**Arabidopsis thaliana Probable serine/threonine-protein kinase At1g54610 (At1g54610)**

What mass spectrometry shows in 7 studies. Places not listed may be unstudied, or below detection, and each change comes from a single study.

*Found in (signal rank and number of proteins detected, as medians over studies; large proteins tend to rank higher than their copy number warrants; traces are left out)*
seedling: rank 3900 of 5800 (2 studies, 3300 to 4500)
whole plant: rank 7100 of 10000 (1 study)

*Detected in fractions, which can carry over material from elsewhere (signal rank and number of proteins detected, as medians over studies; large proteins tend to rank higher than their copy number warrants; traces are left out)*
cultured cells, clathrin-coated vesicles: rank 980 of 3400 (1 study)

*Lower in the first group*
lon1-1 mutant vs wild type Col-0, in 8-day-old dark-grown seedlings of Arabidopsis thaliana: 1.5x (n=3)

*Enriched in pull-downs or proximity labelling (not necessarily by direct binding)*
CASP1-TurboID vs cytosolic TurboID, in streptavidin pull-downs from roots of Arabidopsis thaliana seedlings fed biotin: quantified only in CASP1-TurboID (n=3)
TurboID-YFP-LTI6b pull-down vs no-bait background control, in Col-0, in streptavidin pull-downs from 5-day-old Arabidopsis thaliana whole seedlings: quantified only in Col-0 LTI6b bait (n=3)
TurboID-YFP-LTI6b pull-down vs untagged Col-0 background, in streptavidin pull-downs from biotin-treated Col-0 seedlings expressing TurboID-YFP-LTI6b vs streptavidin pull-downs from biotin-treated Col-0 seedlings without TurboID construct: quantified only in LTI6b in Col-0 (n=3)
NRL5-miniTurbo pull-down vs promoter-only YFP-miniTurbo, both on control plates, in miniTurbo proximity-labelling pull-downs from Arabidopsis thaliana seedlings: 7.2x (n=6)
NRL5 P335L-miniTurbo pull-down vs promoter-only YFP-miniTurbo, both on control plates, in miniTurbo proximity-labelling pull-downs from Arabidopsis thaliana seedlings: 7.4x (n=6)